## Proteome of human primary breast tumour FFPE tissue from patients without distant metastasis (1 to 479 of 6719)

Archived formalin-fixed, paraffin-embedded primary breast tumours were taken from patients who had not been diagnosed with distant metastasis, whether or not the lymph nodes were involved. The tumours span three molecular subtypes: HER2-positive, triple-negative and luminal (hormone-receptor-positive). Proteins were extracted from the fixed tissue and quantified with isobaric tandem mass tags.

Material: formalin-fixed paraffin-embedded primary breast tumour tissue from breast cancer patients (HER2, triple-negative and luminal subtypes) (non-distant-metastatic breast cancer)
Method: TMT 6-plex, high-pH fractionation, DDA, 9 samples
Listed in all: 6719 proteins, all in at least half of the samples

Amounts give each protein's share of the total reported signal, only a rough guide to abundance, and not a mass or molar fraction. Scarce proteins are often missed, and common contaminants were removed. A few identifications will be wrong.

1. VIM, Vimentin [1%]
2. COL6A3, Collagen alpha-3(VI) chain [1%]
3. ACTB, Actin, cytoplasmic 1 [1%]
4. FASN, Fatty acid synthase [0.63%]
5. KRT19, Keratin, type I cytoskeletal 19 [0.61%]
6. PLEC, Plectin [0.59%]
7. HSPA8, Heat shock cognate 71 kDa protein [0.5%]
8. GAPDH, Glyceraldehyde-3-phosphate dehydrogenase [0.47%]
9. H2BC12, Histone H2B type 1-K [0.43%]
10. AHNAK, Neuroblast differentiation-associated protein AHNAK [0.42%]
11. MYH9, Myosin-9 [0.42%]
12. HSP90AB1, Heat shock protein HSP 90-beta [0.41%]
13. H4C1, Histone H4 [0.41%]
14. FLNA, Filamin-A [0.4%]
15. TUBA1A, Tubulin alpha-1A chain [0.37%]
16. TUBB4B, Tubulin beta-4B chain [0.35%]
17. DYNC1H1, Cytoplasmic dynein 1 heavy chain 1 [0.33%]
18. RRBP1, Ribosome-binding protein 1 [0.32%]
19. FN1, Fibronectin [0.31%]
20. HSPA5, Endoplasmic reticulum chaperone BiP [0.31%]
21. PKM, Pyruvate kinase PKM [0.3%]
22. HNRNPA2B1, Heterogeneous nuclear ribonucleoproteins A2/B1 [0.3%]
23. FLNB, Filamin-B [0.3%]
24. ANXA2, Annexin A2 [0.28%]
25. ATP5F1A, ATP synthase F(1) complex subunit alpha, mitochondrial [0.28%]
26. EEF1A1, Elongation factor 1-alpha 1 [0.28%]
27. HNRNPM, Heterogeneous nuclear ribonucleoprotein M [0.28%]
28. ENO1, Alpha-enolase [0.28%]
29. C4B, Complement C4-B [0.27%]
30. ALDOA, Fructose-bisphosphate aldolase A [0.26%]
31. MSN, Moesin [0.26%]
32. TLN1, Talin-1 [0.26%]
33. RPS27A, Ubiquitin-ribosomal protein eS31 fusion protein [0.26%]
34. CLTC, Clathrin heavy chain 1 [0.26%]
35. LMNA, Prelamin-A/C [0.26%]
36. KRT18, Keratin, type I cytoskeletal 18 [0.25%]
37. EEF2, Elongation factor 2 [0.25%]
38. COL1A1, Collagen alpha-1(I) chain [0.25%]
39. IGHG1, Ig gamma-1 chain C region [0.25%]
40. VCP, Transitional endoplasmic reticulum ATPase [0.24%]
41. COL6A1, Collagen alpha-1(VI) chain [0.24%]
42. COL12A1, Collagen alpha-1(XII) chain [0.23%]
43. HSPA1A, Heat shock 70 kDa protein 1A/1B [0.23%]
44. PGK1, Phosphoglycerate kinase 1 [0.23%]
45. C3, Complement C3 [0.23%]
46. ACTA2, Actin, aortic smooth muscle [0.22%]
47. HNRNPK, Heterogeneous nuclear ribonucleoprotein K [0.22%]
48. COL1A2, Collagen alpha-2(I) chain [0.22%]
49. PRDX1, Peroxiredoxin-1 [0.22%]
50. ACTN4, Alpha-actinin-4 [0.21%]
51. VCL, Vinculin [0.21%]
52. HSP90B1, Endoplasmin [0.21%]
53. PRKDC, DNA-dependent protein kinase catalytic subunit [0.21%]
54. GSN, Gelsolin [0.21%]
55. P4HB, Protein disulfide-isomerase [0.21%]
56. PPIA, Peptidyl-prolyl cis-trans isomerase A [0.2%]
57. TAGLN2, Transgelin-2 [0.2%]
58. COL6A2, Collagen alpha-2(VI) chain [0.19%]
59. TAGLN, Transgelin [0.19%]
60. H2AC20, Histone H2A type 2-C [0.19%]
61. ATP5F1B, ATP synthase F(1) complex subunit beta, mitochondrial [0.19%]
62. HBB, Hemoglobin subunit beta [0.18%]
63. ANXA6, Annexin A6 [0.18%]
64. RPL7, Large ribosomal subunit protein uL30 [0.18%]
65. HSP90AA1, Heat shock protein HSP 90-alpha [0.18%]
66. YWHAE, 14-3-3 protein epsilon [0.17%]
67. IQGAP1, Ras GTPase-activating-like protein IQGAP1 [0.17%]
68. HSPD1, 60 kDa heat shock protein, mitochondrial [0.17%]
69. ANXA5, Annexin A5 [0.17%]
70. UBA1, Ubiquitin-like modifier-activating enzyme 1 [0.17%]
71. POSTN, Periostin [0.17%]
72. NCL, Nucleolin [0.17%]
73. COL14A1, Collagen alpha-1(XIV) chain [0.17%]
74. PDIA3, Protein disulfide-isomerase A3 [0.17%]
75. APOA1, Apolipoprotein A-I [0.16%]
76. RPS3A, Small ribosomal subunit protein eS1 [0.16%]
77. HSPA9, Stress-70 protein, mitochondrial [0.16%]
78. GPI, Glucose-6-phosphate isomerase [0.16%]
79. TF, Serotransferrin [0.16%]
80. RPS3, Small ribosomal subunit protein uS3 [0.16%]
81. LUM, Lumican [0.15%]
82. RBMX, RNA-binding motif protein, X chromosome [0.15%]
83. SPTAN1, Spectrin alpha chain, non-erythrocytic 1 [0.15%]
84. FGA, Fibrinogen alpha chain [0.15%]
85. HSPB1, Heat shock protein beta-1 [0.15%]
86. YWHAZ, 14-3-3 protein zeta/delta [0.15%]
87. H3-3A, Histone H3.3 [0.15%]
88. H1-3, Histone H1.3 [0.14%]
89. PFN1, Profilin-1 [0.14%]
90. SFPQ, Splicing factor, proline- and glutamine-rich [0.14%]
91. RPS19, Small ribosomal subunit protein eS19 [0.14%]
92. HNRNPU, Heterogeneous nuclear ribonucleoprotein U [0.14%]
93. SERPINA1, Alpha-1-antitrypsin [0.14%]
94. TKT, Transketolase [0.14%]
95. CTSD, Cathepsin D [0.14%]
96. PPIB, Peptidyl-prolyl cis-trans isomerase B [0.14%]
97. HNRNPC, Heterogeneous nuclear ribonucleoproteins C1/C2 [0.13%]
98. EIF3A, Eukaryotic translation initiation factor 3 subunit A [0.13%]
99. EIF4A1, Eukaryotic initiation factor 4A-I [0.13%]
100. TPI1, Triosephosphate isomerase [0.13%]
101. LCP1, Plastin-2 [0.13%]
102. CALM2, Calmodulin [0.13%]
103. CCT8, T-complex protein 1 subunit theta [0.13%]
104. SPTBN1, Spectrin beta chain, non-erythrocytic 1 [0.13%]
105. NONO, Non-POU domain-containing octamer-binding protein [0.13%]
106. DCN, Decorin [0.13%]
107. SND1, Staphylococcal nuclease domain-containing protein 1 [0.13%]
108. MDH2, Malate dehydrogenase, mitochondrial [0.13%]
109. LDHA, L-lactate dehydrogenase A chain [0.13%]
110. LRPPRC, Leucine-rich PPR motif-containing protein, mitochondrial [0.12%]
111. GLUD1, Glutamate dehydrogenase 1, mitochondrial [0.12%]
112. ACTN1, Alpha-actinin-1 [0.12%]
113. RPS4X, Small ribosomal subunit protein eS4, X isoform [0.12%]
114. GANAB, Neutral alpha-glucosidase AB [0.12%]
115. EPPK1, Epiplakin [0.12%]
116. TPM4, Tropomyosin alpha-4 chain [0.12%]
117. CAPZB, Capping protein (Actin filament) muscle Z-line, beta, isoform CRA_d [0.12%]
118. STAT1, Signal transducer and activator of transcription 1-alpha/beta [0.12%]
119. HBA1, Hemoglobin subunit alpha [0.12%]
120. TALDO1, Transaldolase [0.12%]
121. PHB2, Prohibitin-2 [0.12%]
122. RPS18, Small ribosomal subunit protein uS13 [0.12%]
123. HK1, Hexokinase-1 [0.12%]
124. RPL3, Large ribosomal subunit protein uL3 [0.11%]
125. GCN1, Stalled ribosome sensor GCN1 [0.11%]
126. RPS9, Small ribosomal subunit protein uS4 [0.11%]
127. MAP4, Microtubule-associated protein [0.11%]
128. ITIH1, Inter-alpha-trypsin inhibitor heavy chain H1 [0.11%]
129. ANXA1, Annexin A1 [0.11%]
130. RPS6, Small ribosomal subunit protein eS6 [0.11%]
131. CKAP4, Cytoskeleton-associated protein 4 [0.11%]
132. RPL4, Large ribosomal subunit protein uL4 [0.11%]
133. RPL23A, Large ribosomal subunit protein uL23 [0.11%]
134. GDI2, Rab GDP dissociation inhibitor beta [0.11%]
135. XRCC6, X-ray repair cross-complementing protein 6 [0.11%]
136. RPN1, Dolichyl-diphosphooligosaccharide--protein glycosyltransferase subunit 1 [0.11%]
137. SLC25A5, ADP/ATP translocase 2 [0.11%]
138. PABPC1, Polyadenylate-binding protein 1 [0.11%]
139. TUBB, Tubulin beta chain [0.11%]
140. DDX17, Probable ATP-dependent RNA helicase DDX17 [0.11%]
141. HSPG2, Basement membrane-specific heparan sulfate proteoglycan core protein [0.11%]
142. PDIA4, Protein disulfide-isomerase A4 [0.11%]
143. MVP, Major vault protein [0.11%]
144. AHCY, Adenosylhomocysteinase [0.11%]
145. IDH2, Isocitrate dehydrogenase [NADP], mitochondrial [0.11%]
146. RACK1, Small ribosomal subunit protein RACK1 [0.11%]
147. EIF4G1, Eukaryotic translation initiation factor 4 gamma 1 [0.1%]
148. DPYSL3, Dihydropyrimidinase-related protein 3 [0.1%]
149. HDLBP, Vigilin [0.1%]
150. RPL13, Large ribosomal subunit protein eL13 [0.1%]
151. KHSRP, Far upstream element-binding protein 2 [0.1%]
152. RPL7A, Large ribosomal subunit protein eL8 [0.1%]
153. RPL5, Large ribosomal subunit protein uL18 [0.1%]
154. ATP1A1, Sodium/potassium-transporting ATPase subunit alpha-1 [0.1%]
155. THBS1, Thrombospondin-1 [0.1%]
156. CAP1, Adenylyl cyclase-associated protein 1 [0.1%]
157. DHX9, ATP-dependent RNA helicase A [0.1%]
158. PRDX2, Peroxiredoxin-2 [0.099%]
159. ILF3, Interleukin enhancer-binding factor 3 [0.099%]
160. HADHA, Trifunctional enzyme subunit alpha, mitochondrial [0.099%]
161. TNC, Tenascin [0.099%]
162. CAPN1, Calpain-1 catalytic subunit [0.098%]
163. CANX, Calnexin [0.098%]
164. LAP3, Cytosol aminopeptidase [0.098%]
165. TUFM, Elongation factor Tu, mitochondrial [0.098%]
166. CNDP2, Cytosolic non-specific dipeptidase [0.098%]
167. ARF3, ADP-ribosylation factor 3 [0.097%]
168. RPL6, Large ribosomal subunit protein eL6 [0.096%]
169. TYMP, Thymidine phosphorylase [0.095%]
170. ANXA4, Annexin A4 [0.095%]
171. CCT3, T-complex protein 1 subunit gamma [0.094%]
172. RPS10, Small ribosomal subunit protein eS10 [0.094%]
173. MYOF, Myoferlin [0.094%]
174. HUWE1, E3 ubiquitin-protein ligase HUWE1 [0.094%]
175. LRP1, Prolow-density lipoprotein receptor-related protein 1 [0.094%]
176. MYL12A, Myosin regulatory light chain 12A [0.094%]
177. A2M, Alpha-2-macroglobulin [0.093%]
178. NME1-NME2, Nucleoside diphosphate kinase [0.093%]
179. SERPINA3, Alpha-1-antichymotrypsin [0.093%]
180. COPA, Coatomer subunit alpha [0.093%]
181. WDR1, WD repeat-containing protein 1 [0.091%]
182. SERBP1, SERPINE1 mRNA-binding protein 1 [0.091%]
183. VCAN, Versican core protein [0.09%]
184. RPS2, Small ribosomal subunit protein uS5 [0.09%]
185. CAND1, Cullin-associated NEDD8-dissociated protein 1 [0.09%]
186. EEF1G, Elongation factor 1-gamma [0.09%]
187. LMNB2, Lamin B2, isoform CRA_a [0.09%]
188. EPRS1, Bifunctional glutamate/proline--tRNA ligase [0.089%]
189. RPS16, Small ribosomal subunit protein uS9 [0.089%]
190. CAPG, Macrophage-capping protein [0.089%]
191. SRSF1, Serine/arginine-rich-splicing factor 1 [0.088%]
192. PTBP1, Polypyrimidine tract-binding protein 1 [0.088%]
193. LGALS1, Galectin-1 [0.088%]
194. CORO1A, Coronin-1A [0.088%]
195. IDH1, Isocitrate dehydrogenase [NADP] cytoplasmic [0.088%]
196. ATP2A2, Sarcoplasmic/endoplasmic reticulum calcium ATPase 2 [0.088%]
197. LDHB, L-lactate dehydrogenase B chain [0.087%]
198. EZR, Ezrin [0.087%]
199. MATR3, Matrin-3 [0.086%]
200. CALR, Calreticulin [0.085%]
201. ACLY, ATP-citrate synthase [0.085%]
202. AKR1A1, Aldo-keto reductase family 1 member A1 [0.085%]
203. HNRNPA1, Heterogeneous nuclear ribonucleoprotein A1 [0.085%]
204. RNF213, E3 ubiquitin-protein ligase RNF213 [0.085%]
205. CFL1, Cofilin-1 [0.085%]
206. SYNCRIP, Heterogeneous nuclear ribonucleoprotein Q [0.084%]
207. H3BN98, 40S ribosomal protein S15a [0.084%]
208. PHB1, Prohibitin 1 [0.084%]
209. IGKV3-11, Protein IGKV3-11 [0.083%]
210. HADHB, Trifunctional enzyme subunit beta, mitochondrial [0.082%]
211. LTF, Lactotransferrin [0.082%]
212. RPLP0, Large ribosomal subunit protein uL10 [0.081%]
213. CCT6A, T-complex protein 1 subunit zeta [0.081%]
214. RPL8, Large ribosomal subunit protein uL2 [0.081%]
215. ACO2, Aconitate hydratase, mitochondrial [0.08%]
216. SLC25A3, Solute carrier family 25 member 3 [0.08%]
217. SELENBP1, Methanethiol oxidase [0.08%]
218. CCT2, T-complex protein 1 subunit beta [0.08%]
219. MYL6, Myosin light polypeptide 6 [0.079%]
220. RAB11B, Ras-related protein Rab-11B [0.079%]
221. FKBP4, Peptidyl-prolyl cis-trans isomerase FKBP4 [0.079%]
222. SERPINH1, Serpin H1 [0.079%]
223. ITIH2, Inter-alpha-trypsin inhibitor heavy chain H2 [0.079%]
224. DDB1, DNA damage-binding protein 1 [0.078%]
225. ARPC2, Actin-related protein 2/3 complex subunit 2 [0.078%]
226. FGG, Fibrinogen gamma chain [0.078%]
227. MX1, Interferon-induced GTP-binding protein Mx1 [0.078%]
228. IGHA1, Immunoglobulin heavy constant alpha 1 [0.077%]
229. RPS11, Small ribosomal subunit protein uS17 [0.077%]
230. HSPE1, 10 kDa heat shock protein, mitochondrial [0.077%]
231. IGLC2, Immunoglobulin lambda constant 2 [0.077%]
232. UQCRC2, Cytochrome b-c1 complex subunit 2, mitochondrial [0.077%]
233. UGDH, UDP-glucose 6-dehydrogenase [0.077%]
234. RPS8, Small ribosomal subunit protein eS8 [0.076%]
235. APMAP, Adipocyte plasma membrane-associated protein [0.076%]
236. HNRNPL, Heterogeneous nuclear ribonucleoprotein L [0.076%]
237. ALDH9A1, 4-trimethylaminobutyraldehyde dehydrogenase [0.076%]
238. COPB2, Coatomer subunit beta' [0.076%]
239. PFKL, ATP-dependent 6-phosphofructokinase, liver type [0.076%]
240. PDIA6, Protein disulfide-isomerase A6 [0.075%]
241. GSTP1, Glutathione S-transferase P [0.075%]
242. PGAM1, Phosphoglycerate mutase 1 [0.075%]
243. HNRNPA3, Heterogeneous nuclear ribonucleoprotein A3 [0.075%]
244. HLA-A, HLA class I histocompatibility antigen, A alpha chain [0.074%]
245. IGHM, Ig mu chain C region [0.074%]
246. NPM1, Nucleophosmin [0.073%]
247. XRCC5, X-ray repair cross-complementing protein 5 [0.073%]
248. ACTR3, Actin-related protein 3 [0.072%]
249. IMMT, MICOS complex subunit MIC60 [0.072%]
250. YWHAB, 14-3-3 protein beta/alpha [0.072%]
251. BCAP31, B-cell receptor-associated protein 31 [0.071%]
252. HYOU1, Hypoxia up-regulated protein 1 [0.071%]
253. GOT2, Aspartate aminotransferase, mitochondrial [0.071%]
254. AARS1, Alanine--tRNA ligase, cytoplasmic [0.071%]
255. TRIM28, Transcription intermediary factor 1-beta [0.071%]
256. PGM1, Phosphoglucomutase-1 [0.071%]
257. TRA2B, Transformer-2 protein homolog beta [0.071%]
258. PRELP, Prolargin [0.071%]
259. RAB10, Ras-related protein Rab-10 [0.071%]
260. ALDH7A1, Alpha-aminoadipic semialdehyde dehydrogenase [0.071%]
261. SERPINB1, Leukocyte elastase inhibitor [0.07%]
262. ACADVL, Very long-chain specific acyl-CoA dehydrogenase, mitochondrial [0.07%]
263. VDAC1, Non-selective voltage-gated ion channel VDAC1 [0.07%]
264. G6PD, Glucose-6-phosphate 1-dehydrogenase [0.07%]
265. LGALS3BP, Galectin-3-binding protein [0.069%]
266. SAMHD1, Deoxynucleoside triphosphate triphosphohydrolase SAMHD1 [0.069%]
267. DSP, Desmoplakin [0.069%]
268. TGFBI, Transforming growth factor-beta-induced protein ig-h3 [0.069%]
269. VARS1, Valine--tRNA ligase [0.069%]
270. EEF1D, Elongation factor 1-delta [0.068%]
271. STIP1, Stress-induced-phosphoprotein 1 [0.068%]
272. PRPF8, Pre-mRNA-processing-splicing factor 8 [0.068%]
273. RAB1A, Ras-related protein Rab-1A [0.068%]
274. PRKCSH, Glucosidase 2 subunit beta [0.067%]
275. DDX3X, ATP-dependent RNA helicase DDX3X [0.067%]
276. ANP32A, Acidic leucine-rich nuclear phosphoprotein 32 family member A [0.066%]
277. HSPA4, Heat shock 70 kDa protein 4 [0.066%]
278. CALD1, Caldesmon [0.065%]
279. NUMA1, Nuclear mitotic apparatus protein 1 [0.065%]
280. SEPTIN9, Septin-9 [0.065%]
281. CS, Citrate synthase, mitochondrial [0.065%]
282. GUSB, Beta-glucuronidase [0.064%]
283. MTHFD1, C-1-tetrahydrofolate synthase, cytoplasmic [0.064%]
284. PYGB, Glycogen phosphorylase, brain form [0.064%]
285. ACTR2, Actin-related protein 2 [0.064%]
286. PA2G4, Proliferation-associated protein 2G4 [0.064%]
287. SRSF3, Serine/arginine-rich splicing factor 3 [0.064%]
288. RPL10A, Large ribosomal subunit protein uL1 [0.064%]
289. ARPC4, Actin-related protein 2/3 complex subunit 4 [0.064%]
290. H3-7, Histone H3-7 [0.064%]
291. EIF5A, Eukaryotic translation initiation factor 5A-1 [0.063%]
292. H1-5, Histone H1.5 [0.063%]
293. LASP1, LIM and SH3 domain protein 1 [0.063%]
294. PRDX6, Peroxiredoxin-6 [0.063%]
295. LRBA, Lipopolysaccharide-responsive and beige-like anchor protein [0.063%]
296. PDCD6IP, Programmed cell death 6-interacting protein [0.063%]
297. DDX5, Probable ATP-dependent RNA helicase DDX5 [0.062%]
298. RPL24, Large ribosomal subunit protein eL24 [0.062%]
299. FH, Fumarate hydratase, mitochondrial [0.062%]
300. AP2A1, AP-2 complex subunit alpha-1 [0.062%]
301. NPEPPS, Puromycin-sensitive aminopeptidase [0.062%]
302. EPHX1, Epoxide hydrolase 1 [0.062%]
303. RPS17, Small ribosomal subunit protein eS17 [0.062%]
304. DHX15, ATP-dependent RNA helicase DHX15 [0.062%]
305. PSME1, Proteasome activator complex subunit 1 [0.061%]
306. ATP6V1A, V-type proton ATPase catalytic subunit A [0.061%]
307. MDH1, Malate dehydrogenase, cytoplasmic [0.061%]
308. AP2B1, AP-2 complex subunit beta [0.061%]
309. KPNB1, Importin subunit beta-1 [0.061%]
310. RALY, RNA-binding protein Raly [0.061%]
311. DDX39B, Spliceosome RNA helicase DDX39B [0.061%]
312. PRDX3, Thioredoxin-dependent peroxide reductase, mitochondrial [0.061%]
313. CCT4, T-complex protein 1 subunit delta [0.06%]
314. RPL23, Large ribosomal subunit protein uL14 [0.06%]
315. RPL31, Large ribosomal subunit protein eL31 [0.06%]
316. KTN1, Kinectin [0.06%]
317. UGP2, UTP--glucose-1-phosphate uridylyltransferase [0.06%]
318. RPL12, Large ribosomal subunit protein uL11 [0.059%]
319. RPS7, Small ribosomal subunit protein eS7 [0.059%]
320. SH3BGRL, Adapter SH3BGRL [0.059%]
321. SERPINC1, Antithrombin-III [0.059%]
322. PCBP1, Poly(rC)-binding protein 1 [0.058%]
323. PPP2R1A, Serine/threonine-protein phosphatase 2A 65 kDa regulatory subunit A alpha isoform [0.058%]
324. SEC22B, Vesicle-trafficking protein SEC22b [0.058%]
325. PYGL, Glycogen phosphorylase, liver form [0.058%]
326. CCT5, T-complex protein 1 subunit epsilon [0.058%]
327. RAB7A, Ras-related protein Rab-7a [0.058%]
328. LGALS3, Galectin-3 [0.058%]
329. RPL27, Large ribosomal subunit protein eL27 [0.058%]
330. SF3B1, Splicing factor 3B subunit 1 [0.058%]
331. RPL26, Large ribosomal subunit protein uL24 [0.057%]
332. TMED2, Transmembrane emp24 domain-containing protein 2 [0.057%]
333. OGN, Mimecan [0.057%]
334. FUBP1, Far upstream element-binding protein 1 [0.057%]
335. FBN1, Fibrillin-1 [0.057%]
336. PGD, 6-phosphogluconate dehydrogenase, decarboxylating [0.057%]
337. DPP3, Dipeptidyl peptidase 3 [0.056%]
338. ALDH18A1, Delta-1-pyrroline-5-carboxylate synthase [0.056%]
339. GNB4, Guanine nucleotide-binding protein subunit beta-4 [0.056%]
340. RPS13, Small ribosomal subunit protein uS15 [0.056%]
341. TPM1, Tropomyosin alpha-1 chain [0.056%]
342. RARS1, Arginine--tRNA ligase, cytoplasmic [0.056%]
343. TCP1, T-complex protein 1 subunit alpha [0.056%]
344. PSMA3, Proteasome subunit alpha type-3 [0.056%]
345. NDUFS1, NADH-ubiquinone oxidoreductase 75 kDa subunit, mitochondrial [0.056%]
346. VDAC2, Non-selective voltage-gated ion channel VDAC2 [0.055%]
347. RPL21, Large ribosomal subunit protein eL21 [0.055%]
348. HSD17B4, Peroxisomal multifunctional enzyme type 2 [0.055%]
349. COTL1, Coactosin-like protein [0.055%]
350. S100A11, Protein S100-A11 [0.055%]
351. RBM14, RNA-binding protein 14 [0.055%]
352. RPL17, Large ribosomal subunit protein uL22 [0.055%]
353. SNRNP200, U5 small nuclear ribonucleoprotein 200 kDa helicase [0.055%]
354. ILF2, Interleukin enhancer-binding factor 2 [0.055%]
355. ADAR, Double-stranded RNA-specific adenosine deaminase [0.055%]
356. HNRNPH1, Heterogeneous nuclear ribonucleoprotein H [0.054%]
357. NHERF1, Na(+)/H(+) exchange regulatory cofactor NHE-RF1 [0.054%]
358. RPL15, Large ribosomal subunit protein eL15 [0.054%]
359. EIF3C, Eukaryotic translation initiation factor 3 subunit C [0.054%]
360. EMILIN1, EMILIN-1 [0.054%]
361. CCT7, T-complex protein 1 subunit eta [0.054%]
362. RAB2A, Ras-related protein Rab-2A [0.054%]
363. SF3B3, Splicing factor 3B subunit 3 [0.054%]
364. COPG1, Coatomer subunit gamma-1 [0.054%]
365. NSF, Vesicle-fusing ATPase [0.053%]
366. UGGT1, UDP-glucose:glycoprotein glucosyltransferase 1 [0.053%]
367. MYO1C, Unconventional myosin-Ic [0.053%]
368. ETFB, Electron transfer flavoprotein subunit beta [0.053%]
369. LMNB1, Lamin-B1 [0.053%]
370. RPS25, Small ribosomal subunit protein eS25 [0.053%]
371. RPL13A, 60S ribosomal protein L13a [0.053%]
372. CTTN, Src substrate cortactin [0.053%]
373. CLU, Clusterin [0.053%]
374. ANXA7, Annexin A7 [0.053%]
375. TPM3, Tropomyosin alpha-3 chain [0.053%]
376. RPL28, Large ribosomal subunit protein eL28 [0.053%]
377. DPYSL2, Dihydropyrimidinase-related protein 2 [0.053%]
378. APOE, Apolipoprotein E [0.053%]
379. HDGF, Hepatoma-derived growth factor [0.053%]
380. APOD, Apolipoprotein D [0.052%]
381. BGN, Biglycan [0.052%]
382. EIF4A3, Eukaryotic initiation factor 4A-III [0.052%]
383. SEC31A, Protein transport protein Sec31A [0.052%]
384. PARK7, Parkinson disease protein 7 [0.052%]
385. SCARB2, Lysosome membrane protein 2 [0.052%]
386. DLD, Dihydrolipoyl dehydrogenase, mitochondrial [0.052%]
387. HEXB, Beta-hexosaminidase subunit beta [0.052%]
388. ATIC, Bifunctional purine biosynthesis protein ATIC [0.051%]
389. RPL18, 60S ribosomal protein L18 [0.051%]
390. PGRMC1, Membrane-associated progesterone receptor component 1 [0.051%]
391. SOD2, Superoxide dismutase [Mn], mitochondrial [0.051%]
392. SUB1, Activated RNA polymerase II transcriptional coactivator p15 [0.051%]
393. RAN, GTP-binding nuclear protein Ran [0.05%]
394. SUCLG2, Succinate--CoA ligase [GDP-forming] subunit beta, mitochondrial [0.05%]
395. GBP1, Guanylate-binding protein 1 [0.05%]
396. AGR2, Anterior gradient protein 2 homolog [0.05%]
397. PSMD3, 26S proteasome non-ATPase regulatory subunit 3 [0.05%]
398. PEBP1, Phosphatidylethanolamine-binding protein 1 [0.05%]
399. F13A1, Coagulation factor XIII A chain [0.05%]
400. USP5, Ubiquitin carboxyl-terminal hydrolase 5 [0.05%]
401. RTCB, RNA-splicing ligase RtcB homolog [0.05%]
402. ECHS1, Enoyl-CoA hydratase, mitochondrial [0.049%]
403. RPLP2, Large ribosomal subunit protein P2 [0.049%]
404. TARS1, Threonine--tRNA ligase 1, cytoplasmic [0.049%]
405. S100A6, Protein S100-A6 [0.049%]
406. CTNNA1, Catenin alpha-1 [0.049%]
407. DCTN1, Dynactin subunit 1 [0.049%]
408. HNRNPA0, Heterogeneous nuclear ribonucleoprotein A0 [0.049%]
409. ELAVL1, ELAV-like protein 1 [0.048%]
410. ATP5PO, ATP synthase peripheral stalk subunit OSCP, mitochondrial [0.048%]
411. HNRNPUL2, Heterogeneous nuclear ribonucleoprotein U-like protein 2 [0.048%]
412. GART, Trifunctional purine biosynthetic protein adenosine-3 [0.048%]
413. RPL35, Large ribosomal subunit protein uL29 [0.048%]
414. ADH1B, All-trans-retinol dehydrogenase [NAD(+)] ADH1B [0.048%]
415. SEPT7, Septin-7 [0.048%]
416. AIFM1, Apoptosis-inducing factor 1, mitochondrial [0.048%]
417. PGM2, Phosphopentomutase [0.048%]
418. APOB, Apolipoprotein B-100 [0.048%]
419. RPL34, Large ribosomal subunit protein eL34 [0.048%]
420. COPB1, Coatomer subunit beta [0.048%]
421. RAB5C, Ras-related protein Rab-5C [0.048%]
422. TNKS1BP1, 182 kDa tankyrase-1-binding protein [0.047%]
423. IARS1, Isoleucine--tRNA ligase, cytoplasmic [0.047%]
424. RPS5, Small ribosomal subunit protein uS7 [0.047%]
425. TRAP1, Heat shock protein 75 kDa, mitochondrial [0.047%]
426. RPSA, Small ribosomal subunit protein uS2 [0.047%]
427. CAPZA1, F-actin-capping protein subunit alpha-1 [0.047%]
428. CSE1L, Exportin-2 [0.047%]
429. GFPT1, Glutamine--fructose-6-phosphate aminotransferase [isomerizing] 1 [0.047%]
430. HP1BP3, Heterochromatin protein 1-binding protein 3 [0.047%]
431. ESYT1, Extended synaptotagmin-1 [0.047%]
432. USO1, General vesicular transport factor p115 [0.047%]
433. AK3, GTP:AMP phosphotransferase AK3, mitochondrial [0.047%]
434. RPL35A, Large ribosomal subunit protein eL33 [0.047%]
435. MYO6, Unconventional myosin-VI [0.046%]
436. ARCN1, Archain 1, isoform CRA_a [0.046%]
437. CLIC1, Chloride intracellular channel protein 1 [0.046%]
438. DARS1, Aspartate--tRNA ligase, cytoplasmic [0.046%]
439. HNRNPD, Heterogeneous nuclear ribonucleoprotein D0 [0.046%]
440. H1-10, Histone H1.10 [0.046%]
441. PDXDC1, Pyridoxal-dependent decarboxylase domain-containing protein 1 [0.046%]
442. DHRS2, Dehydrogenase/reductase SDR family member 2, mitochondrial [0.046%]
443. PALLD, Palladin [0.046%]
444. SF3B2, Splicing factor 3B subunit 2 [0.046%]
445. FSCN1, Fascin [0.046%]
446. HPX, Hemopexin [0.045%]
447. NAMPT, Nicotinamide phosphoribosyltransferase [0.045%]
448. PSMA1, Proteasome subunit alpha type-1 [0.045%]
449. PLS3, Plastin-3 [0.045%]
450. SLC25A24, Mitochondrial adenyl nucleotide antiporter SLC25A24 [0.045%]
451. QARS1, Glutamine--tRNA ligase [0.045%]
452. UQCRC1, Cytochrome b-c1 complex subunit 1, mitochondrial [0.045%]
453. ECH1, Delta(3,5)-Delta(2,4)-dienoyl-CoA isomerase, mitochondrial [0.045%]
454. FGB, Fibrinogen beta chain [0.045%]
455. IGLL5, Immunoglobulin lambda-like polypeptide 5 [0.045%]
456. SEPTIN2, Septin-2 [0.045%]
457. B4E1Z4, Complement C2 [0.045%]
458. DDAH2, Putative hydrolase DDAH2 [0.045%]
459. CAVIN1, Caveolae-associated protein 1 [0.045%]
460. NARS1, Asparagine--tRNA ligase, cytoplasmic [0.045%]
461. POR, NADPH--cytochrome P450 reductase [0.045%]
462. PSMC2, 26S proteasome regulatory subunit 7 [0.045%]
463. KCTD12, BTB/POZ domain-containing protein KCTD12 [0.044%]
464. AK2, Adenylate kinase 2, mitochondrial [0.044%]
465. EHD1, EH domain-containing protein 1 [0.044%]
466. CYFIP1, Cytoplasmic FMR1-interacting protein 1 [0.044%]
467. EDF1, Endothelial differentiation-related factor 1 [0.044%]
468. ST13, Hsc70-interacting protein [0.044%]
469. SQOR, Sulfide:quinone oxidoreductase, mitochondrial [0.044%]
470. ALDH6A1, Methylmalonate-semialdehyde/malonate-semialdehyde dehydrogenase [acylating], mitochondrial [0.044%]
471. PSMA6, Proteasome subunit alpha type [0.044%]
472. ARPC1B, Actin-related protein 2/3 complex subunit 1B [0.044%]
473. GPD2, Glycerol-3-phosphate dehydrogenase, mitochondrial [0.044%]
474. SSB, Lupus La protein [0.044%]
475. RPL18A, Large ribosomal subunit protein eL20 [0.044%]
476. PTMA, Thymosin alpha-1 [0.044%]
477. EIF4B, Eukaryotic translation initiation factor 4B [0.043%]
478. GAA, Lysosomal alpha-glucosidase [0.043%]
479. ACACA, Acetyl-CoA carboxylase 1 [0.043%]

Tumour epithelium is represented by keratins 19 and 18 and by fatty acid synthase, which is often highly expressed in breast carcinoma. Stroma is also prominent, with vimentin, smooth muscle actin, fibronectin and collagens I, VI and XII near the top. Complement C3 and C4 and immunoglobulin gamma reflect blood and interstitial fluid held in the tissue, and the subtype mix means the list averages over biologically distinct tumours.